# ZMO1133 (Carbonic anhydrase), Zymomonas mobilis

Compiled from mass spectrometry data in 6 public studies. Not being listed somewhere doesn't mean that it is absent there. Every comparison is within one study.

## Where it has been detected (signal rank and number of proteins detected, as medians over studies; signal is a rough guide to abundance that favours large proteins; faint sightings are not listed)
cultured cells  no. 280 of 1500 (6 studies, 220 to 360)

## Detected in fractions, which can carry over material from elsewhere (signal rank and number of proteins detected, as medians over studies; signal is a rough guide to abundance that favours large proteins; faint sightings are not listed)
cultured cells, culture medium  no. 370 of 1200 (1 study)

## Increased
cellobiose-adapted growth vs glucose growth, in cell pellets of Zymomonas mobilis ZM4 expressing Caulobacter crescentus glycosyl hydrolase GH3: 2.6-fold (n=3)
sucrose-adapted growth vs glucose growth, in cell pellets of Zymomonas mobilis ZM4 expressing Caulobacter crescentus glycosyl hydrolase GH3: 1.7-fold (n=3)
aerobic vs anaerobic growth, rich medium, growth phase, in Zymomonas mobilis ZM4 cells grown in rich medium with glucose: 2.4-fold (n=3)
aerobic vs anaerobic growth, rich medium, stationary phase, in Zymomonas mobilis ZM4 cells grown in rich medium with glucose: 2.5-fold (n=3)
6 h vs first sample during ammonium-limited shift to N2 fixation, in anaerobic minimal-medium cultures of Zymomonas mobilis ZM4 grown on glucose: 1.9-fold (n=3)
0.1 M isobutanol vs untreated minimal medium, in Zymomonas mobilis ZM4 cultures grown anaerobically: 1.6-fold (n=4)
0.15 M isobutanol vs untreated minimal medium, in Zymomonas mobilis ZM4 cultures grown anaerobically: 2.2-fold (n=4)

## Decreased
25% hydrolysate vs minimal medium, in Zymomonas mobilis ZM4 cultures grown anaerobically: 1.5-fold (n=3)